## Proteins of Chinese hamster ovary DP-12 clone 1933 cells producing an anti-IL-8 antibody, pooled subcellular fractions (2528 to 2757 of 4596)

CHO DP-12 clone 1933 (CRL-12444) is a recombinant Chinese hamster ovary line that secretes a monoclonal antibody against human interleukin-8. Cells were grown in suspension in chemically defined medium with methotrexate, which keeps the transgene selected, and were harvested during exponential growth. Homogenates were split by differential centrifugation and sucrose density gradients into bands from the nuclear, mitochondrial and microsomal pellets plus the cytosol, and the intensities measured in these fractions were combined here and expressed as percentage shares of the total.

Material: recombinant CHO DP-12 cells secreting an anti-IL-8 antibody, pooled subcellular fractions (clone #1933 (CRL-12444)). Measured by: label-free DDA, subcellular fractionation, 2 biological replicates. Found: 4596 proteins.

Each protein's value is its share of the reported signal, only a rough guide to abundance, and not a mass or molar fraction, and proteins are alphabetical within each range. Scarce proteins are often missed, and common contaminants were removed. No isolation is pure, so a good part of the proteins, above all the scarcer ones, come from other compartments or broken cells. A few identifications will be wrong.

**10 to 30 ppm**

| symbol | protein id | description |
| --- | --- | --- |
| APIP | G3GYY9 | Methylthioribulose-1-phosphate dehydratase |
| H671_1g1697 | G3HMA9 | NudC domain-containing protein 3 |
| H671_1g2055 | G3H2V9 | 28S ribosomal protein S21 |
| H671_2g5660 | G3H4X1 | Ribulose-phosphate 3-epimerase |
| H671_3g10407 | G3IAW1 | Golgi membrane protein 1 |
| H671_3g10500 | G3HQ32 | U3 small nucleolar ribonucleoprotein protein MPP10 |
| H671_3g8896 | G3I9M7 | DNA polymerase delta subunit 3 |
| H671_3g9458 | G3GVQ8 | Selenide, water dikinase 1 |
| H671_4g11475 | G3I387 | Protein BUD31-like |
| H671_4g12149 | G3GSK1 | Nuclear cap-binding protein subunit 2 |
| H671_4g12271 | G3HCD4 | Ankyrin repeat and LEM domain-containing protein 2 |
| H671_xg20673 | G3HNC8 | Polyglutamine-binding protein 1 |
| I79_000043 | G3GRA0 | Lamin-B receptor |
| I79_000062 | G3GRC0 | Axin interactor, dorsalization-associated protein |
| I79_000144 | G3GRJ5 | Putative ribosome biogenesis protein RLP24 |
| I79_000248 | G3GRV4 | Microtubule-associated proteins 1A/1B light chain 3B |
| I79_000300 | G3GRZ3 | Plexin-A1 |
| I79_000711 | G3GSU0 | RWD domain-containing protein 4 |
| I79_000831 | G3GT57 | Protein SON |
| I79_000842 | G3GT68 | 28S ribosomal protein S6, mitochondrial |
| I79_001010 | G3GTM5 | Nucleoporin NDC1 |
| I79_001087 | G3GTU8 | Notchless protein-like 1 |
| I79_001189 | G3GU39 | NADPH oxidase 3 |
| I79_001222 | G3GU69 | Citron Rho-interacting kinase |
| I79_001240 | G3GU87 | Peptidyl-prolyl cis-trans isomerase G |
| I79_001429 | G3GUQ8 | Lysophospholipid acyltransferase 5 |
| I79_001497 | G3GUX2 | Exportin-7 |
| I79_001618 | G3GV87 | TGF-beta receptor type-2 |
| I79_001673 | G3GVD7 | WD repeat domain phosphoinositide-interacting protein 2 |
| I79_001681 | G3GVE4 | Guanine nucleotide-binding protein subunit alpha-12 |
| I79_001750 | G3GVL1 | Transient receptor potential cation channel subfamily V member 2 |
| I79_001896 | G3GVZ0 | Protein KTI12-like |
| I79_002163 | G3GWN4 | Poly(A)-specific ribonuclease PARN |
| I79_002171 | G3GWP2 | Alpha-(1,3)-fucosyltransferase 11 |
| I79_002231 | G3GWU6 | Ras-related protein Rab-22A |
| I79_002391 | G3GX76 | Mitochondrial dicarboxylate carrier |
| I79_002582 | G3GXT9 | Sorting nexin-17 |
| I79_002707 | G3GY51 | Ran guanine nucleotide release factor |
| I79_002934 | G3GYM9 | Putative methyltransferase NSUN4 |
| I79_003232 | G3GZH2 | Acyl-CoA dehydrogenase family member 11 |
| I79_003305 | G3GZL8 | 28S ribosomal protein S14, mitochondrial |
| I79_003605 | G3H0F0 | Paired amphipathic helix protein Sin3a |
| I79_003699 | G3H0N5 | Syntaxin-binding protein 6 |
| I79_003752 | G3H0T4 | Protein CASC4 |
| I79_003882 | G3H158 | Thioredoxin domain-containing protein 15 |
| I79_003963 | G3H1D8 | RNA-binding protein Musashi-like 2 |
| I79_004076 | G3H1M7 | MAGUK p55 subfamily member 5 |
| I79_004285 | G3H241 | p2X purinoceptor 7 |
| I79_004495 | G3H2S4 | Peroxisomal membrane protein 11B |
| I79_004759 | G3H3E4 | Galectin-3-binding protein |
| I79_004896 | G3H3R6 | Kinesin-like protein |
| I79_004966 | G3H3X5 | U3 small nucleolar RNA-associated protein 14-like A |
| I79_005059 | G3H459 | Cation-transporting ATPase |
| I79_005156 | G3H4F5 | Myosin-IXb |
| I79_005349 | G3H4Y5 | Serine/threonine-protein phosphatase 2A 56 kDa regulatory subunit epsilon isoform |
| I79_005379 | G3H511 | Tropomyosin alpha-1 chain |
| I79_005413 | G3H543 | Spermine synthase |
| I79_005460 | G3H585 | Copper transport protein ATOX1 |
| I79_005627 | G3H5P3 | Cytoplasmic protein NCK2 |
| I79_005649 | G3H5R2 | KLRAQ motif-containing protein 1 |
| I79_005689 | G3H5U7 | 39S ribosomal protein L10, mitochondrial |
| I79_005767 | G3H614 | RNA-binding protein with multiple splicing |
| I79_005786 | G3H635 | Serine palmitoyltransferase 2 |
| I79_005965 | G3H6K1 | Heterogeneous nuclear ribonucleoprotein G |
| I79_006014 | G3H6P7 | Transmembrane protein 192 |
| I79_006242 | G3H7B2 | Disks large-associated protein 5 |
| I79_006271 | G3H7E0 | Myotubularin-related protein 2 |
| I79_006324 | G3H7J2 | Torsin-1A-interacting protein 2 |
| I79_006420 | G3H7T0 | Guanine nucleotide-binding protein-like 3-like protein |
| I79_006479 | G3H7Y3 | WD repeat-containing protein 42A |
| I79_006604 | G3H8A4 | Testis-expressed sequence 264 protein |
| I79_006633 | G3H8D3 | RNA-binding protein 5 |
| I79_006704 | G3H8K2 | alpha-1,2-Mannosidase |
| I79_006788 | G3H8S7 | Brefeldin A-inhibited guanine nucleotide-exchange protein 2 |
| I79_006877 | G3H916 | WD repeat-containing protein 3 |
| I79_006900 | G3H937 | Histone-binding protein RBBP4 |
| I79_006939 | G3H973 | Anoctamin |
| I79_007041 | G3H9G9 | Methylmalonic aciduria type A protein, mitochondrial |
| I79_007125 | G3H9P6 | SH3 and PX domain-containing protein 2B |
| I79_007150 | G3H9S0 | Protein Niban |
| I79_007244 | G3HA07 | 18S rRNA (guanine-N(7))-methyltransferase |
| I79_007323 | G3HA77 | Stonin-2 |
| I79_007440 | G3HAI6 | General transcription factor IIE subunit 1 |
| I79_007644 | G3HB29 | Loss of heterozygosity 12 chromosomal region 1 protein-like |
| I79_007868 | G3HBR9 | Putative RNA-binding protein Luc7-like 1 |
| I79_007959 | G3HBQ2 | Sulfhydryl oxidase |
| I79_007975 | G3HBR6 | Phosphoglycolate phosphatase |
| I79_008393 | G3HD20 | PDZ domain-containing protein GIPC1 |
| I79_008419 | G3HD45 | 3-ketodihydrosphingosine reductase |
| I79_008765 | G3HDZ6 | Protein pelota homolog |
| I79_008808 | G3HE36 | Serine/threonine-protein kinase SRPK2 |
| I79_008836 | G3HE62 | Mitochondrial pyruvate carrier |
| I79_008873 | G3HE94 | Kinesin-like protein |
| I79_008880 | G3HEA1 | p53 and DNA damage-regulated protein 1 |
| I79_008918 | G3HED4 | Transmembrane emp24 domain-containing protein 5 |
| I79_009022 | G3HEN3 | Protein HIRA |
| I79_009259 | G3HFA3 | Casein kinase I isoform gamma-2 |
| I79_009464 | G3HFU7 | 39S ribosomal protein L22, mitochondrial |
| I79_009684 | G3HGF8 | Survival of motor neuron protein-interacting protein 1 |
| I79_009742 | G3HGK4 | 28S ribosomal protein S33, mitochondrial |
| I79_009840 | G3HGU9 | Oncostatin-M specific receptor subunit beta |
| I79_009902 | G3HH07 | Pre-mRNA-processing factor 6 |
| I79_009920 | G3HH25 | Exocyst complex component 4 |
| I79_009933 | G3HH37 | CD109 antigen |
| I79_010068 | G3HHG7 | Non-specific serine/threonine protein kinase |
| I79_010131 | G3HHM7 | Guanylate kinase |
| I79_010465 | G3HIJ4 | Autocrine motility factor receptor |
| I79_010726 | G3HJ87 | Protein SMG8 |
| I79_010773 | G3HJD1 | Protein Smaug-like 2 |
| I79_010783 | G3HJD9 | Transcription elongation factor SPT5 |
| I79_010872 | G3HJM4 | Haloacid dehalogenase-like hydrolase domain-containing protein 1A |
| I79_010910 | G3HJR1 | Neurabin-2 |
| I79_010927 | G3HJS7 | Translation initiation factor IF-2, mitochondrial |
| I79_010930 | G3HJT0 | Girdin |
| I79_011053 | G3HK40 | Protein LYRIC |
| I79_011176 | G3HKF6 | Brix domain-containing protein 2 |
| I79_011341 | G3HKV9 | Group XV phospholipase A2 |
| I79_011345 | G3HKW3 | Putative ATP-dependent RNA helicase DDX28 |
| I79_011346 | G3HKW4 | Solute carrier family 12 member 4 |
| I79_011670 | G3HLS6 | Serine/threonine-protein kinase 4 |
| I79_011732 | G3HLY8 | Coiled-coil domain-containing protein 56 |
| I79_011853 | G3HMA2 | DNA polymerase delta subunit 2 |
| I79_012178 | G3HN46 | Protein tyrosine phosphatase type IVA 1 |
| I79_012422 | G3HNS8 | Long-chain-fatty-acid--CoA ligase 5 |
| I79_012758 | G3HPP3 | Microsomal glutathione S-transferase 3 |
| I79_013029 | G3HQD2 | Inositol hexakisphosphate and diphosphoinositol-pentakisphosphate kinase 2 |
| I79_013148 | G3HQP3 | General transcription factor IIH subunit 4 |
| I79_013161 | G3HQQ6 | 28S ribosomal protein S18b, mitochondrial |
| I79_013345 | G3HR82 | Fibronectin type-III domain-containing protein 3a |
| I79_013479 | G3HRN3 | RNA-binding motif, single-stranded-interacting protein 2 |
| I79_013613 | G3HRY8 | SWI/SNF-related matrix-associated actin-dependent regulator of chromatin subfamily A member 5 |
| I79_013713 | G3HS87 | 28S ribosomal protein L42, mitochondrial |
| I79_014263 | G3HTN5 | Signal-induced proliferation-associated 1-like protein 1 |
| I79_014308 | G3HTT0 | mRNA turnover protein 4-like |
| I79_014417 | G3HTZ8 | Dual specificity protein phosphatase 12 |
| I79_014620 | G3HUK8 | NIF3-like protein 1 |
| I79_014621 | G3HUK9 | Peptidyl-prolyl cis-trans isomerase |
| I79_014743 | G3HUX3 | Rho-associated protein kinase 1 |
| I79_014781 | G3HV08 | Cell division protein kinase 9 |
| I79_014904 | G3HVC2 | Pre-rRNA-processing protein TSR1-like |
| I79_014912 | G3HVC7 | Diphthamide biosynthesis protein 1 |
| I79_014988 | G3HVJ9 | UHRF1-binding protein 1-like |
| I79_015162 | G3HW14 | Protein FAM20B |
| I79_015330 | G3HWH2 | Cell differentiation protein RCD1-like |
| I79_015349 | G3HWL7 | Cleavage and polyadenylation specificity factor subunit 1 |
| I79_015379 | G3HWJ6 | Poly(U)-binding-splicing factor PUF60 |
| I79_015397 | G3HWN6 | DNA topoisomerase 1 |
| I79_015479 | G3HWW6 | Pre-mRNA-splicing factor SYF1 |
| I79_015612 | G3HX93 | CCAAT/enhancer-binding protein zeta |
| I79_015673 | G3HXF1 | BAG family molecular chaperone regulator 2 |
| I79_015852 | G3HXT8 | Malonyl CoA-acyl carrier protein transacylase, mitochondrial |
| I79_015972 | G3HY54 | Adenylate kinase isoenzyme 4, mitochondrial |
| I79_016037 | G3HYB3 | Rab11 family-interacting protein 5 |
| I79_016243 | G3HYV1 | Armadillo repeat-containing protein 10 |
| I79_016419 | G3HZC0 | Neurogenic locus notch-like protein 4 |
| I79_016879 | G3I0J3 | Alpha-adducin |
| I79_016920 | G3I0N2 | Rho guanine nucleotide exchange factor 1 |
| I79_016930 | G3I0P1 | CCR4-NOT transcription complex subunit 4 |
| I79_017022 | G3I0Y0 | WD repeat-containing protein 26 |
| I79_017129 | G3I180 | TRAF family member-associated NF-kappa-B activator |
| I79_017214 | G3I1F9 | Chromosome-associated kinesin KIF4 |
| I79_017234 | G3I1H7 | Sodium/potassium/calcium exchanger 4 |
| I79_017260 | G3I1J8 | Transmembrane protein C3orf1-like |
| I79_017381 | G3I1W1 | Synapse-associated protein 1 |
| I79_017382 | G3I1W2 | CTP synthase 2 |
| I79_017496 | G3I270 | Protein YIPF |
| I79_017689 | G3I2P6 | DnaJ-like subfamily C member 9 |
| I79_017690 | G3I2P7 | 28S ribosomal protein S16, mitochondrial |
| I79_017691 | G3I2P8 | Annexin |
| I79_017845 | G3I345 | NADH dehydrogenase [ubiquinone] 1 alpha subcomplex subunit 3 |
| I79_017917 | G3I3B3 | Nuclear pore complex protein Nup98-Nup96 |
| I79_017983 | G3I3H5 | DNA-directed RNA polymerases I, II, and III subunit RPABC5 |
| I79_018018 | G3I3K9 | DNA-directed RNA polymerase II subunit RPB3 |
| I79_018226 | G3I449 | Tubulin-specific chaperone D |
| I79_018254 | G3I478 | Activating signal cointegrator 1 complex subunit 3 |
| I79_018263 | G3I486 | Heterochromatin protein 1-binding protein 3 |
| I79_018265 | G3I488 | Eukaryotic translation initiation factor 4 gamma 3 |
| I79_018384 | G3I4K2 | Cathepsin F |
| I79_018423 | G3I4P0 | Craniofacial development protein 1 |
| I79_018640 | G3I596 | Histidyl-tRNA synthetase, cytoplasmic |
| I79_018647 | G3I5A2 | Exosome complex exonuclease RRP45 |
| I79_018657 | G3I5B3 | Serine/threonine-protein phosphatase 6 regulatory subunit 3 |
| I79_018986 | G3I674 | Ribonuclease P protein subunit p20 |
| I79_019097 | G3I6G7 | ADP-ribosylation factor-like protein 2 |
| I79_019528 | G3I7N4 | PRUNE2 |
| I79_019580 | G3I7T2 | Sec1 family domain-containing protein 2 |
| I79_019657 | G3I801 | Switch-associated protein 70 |
| I79_019680 | G3I823 | GRAM domain-containing protein 4 |
| I79_020150 | G3I9B3 | cAMP-dependent protein kinase type II-beta regulatory subunit |
| I79_020413 | G3I9Z9 | Replication factor C subunit 3 |
| I79_020462 | G3IA46 | Inactive rhomboid protein |
| I79_020683 | G3IAQ7 | DNA polymerase subunit gamma-1 |
| I79_020750 | G3IAW8 | Vesicle transport through interaction with t-SNAREs-like 1A |
| I79_021058 | G3IBM7 | Protein phosphatase 1A |
| I79_021219 | G3IC31 | 26S proteasome non-ATPase regulatory subunit 10 |
| I79_021281 | G3IC91 | von Willebrand factor A domain-containing protein 5A |
| I79_021400 | G3ICK2 | Vacuolar protein sorting-associated protein 18-like |
| I79_021472 | G3ICS3 | Cullin-3 |
| I79_022487 | G3IFG5 | Formin-like protein 3 |
| I79_022581 | G3IFQ8 | 15 kDa selenoprotein |
| I79_022708 | G3IG31 | Protein FAM40A |
| I79_022876 | G3IGG3 | ADP-ribosylation factor-binding protein GGA2 |
| I79_023063 | G3IGY6 | ADP-ribose pyrophosphatase, mitochondrial |
| I79_023098 | G3IH20 | Alpha-1,6-mannosyl-glycoprotein 2-beta-N-acetylglucosaminyltransferase |
| I79_023195 | G3IHA7 | Putative GTP-binding protein Parf |
| I79_023269 | G3IHH9 | Isoamyl acetate-hydrolyzing esterase 1-like |
| I79_023329 | G3IHN3 | Syntaxin-5 |
| I79_023377 | G3IHS1 | Ubiquitin-protein ligase E3C |
| I79_023386 | G3IHT0 | Vacuolar protein sorting-associated protein 33B |
| I79_023487 | G3II26 | Syntaxin-5 |
| I79_023548 | G3II80 | Centrin-2 |
| I79_023588 | G3IIC0 | Tyrosine-protein kinase |
| I79_023670 | G3IIJ8 | Ferric-chelate reductase 1 |
| I79_023790 | G3IIW2 | DNA polymerase alpha subunit B |
| I79_024026 | G3IJJ1 | ATP-dependent DNA helicase 2 subunit 1 |
| I79_024108 | G3IJS1 | UPF0420 protein C16orf58-like |
| I79_024278 | G3IK83 | Protein transport protein Sec24D |
| I79_024400 | G3IKJ7 | Non-specific serine/threonine protein kinase |
| I79_024495 | G3IKU2 | CTTNBP2 N-terminal like |
| I79_024625 | G3IL63 | Caspase-7 |
| I79_024822 | G3ILQ1 | Thyroid receptor-interacting protein 13 |
| I79_024932 | G3IM06 | Dynactin subunit 5 |
| I79_025002 | G3IM70 | Ubiquitin-associated and SH3 domain-containing protein B |
| I79_025341 | G3IN30 | Serine/threonine-protein kinase PLK |
| I79_025364 | G3IN52 | Fumarylacetoacetase |
| I79_025719 | G3IP18 | Tight junction protein ZO-2 |
| I79_025784 | G3IP80 | Acyl-protein thioesterase 2 |
| LIAS | G3ILP2 | Lipoyl synthase, mitochondrial |
| Parp3 | G3H896 | Poly [ADP-ribose] polymerase |
| QTRT2 | G3H071 | Queuine tRNA-ribosyltransferase accessory subunit 2 |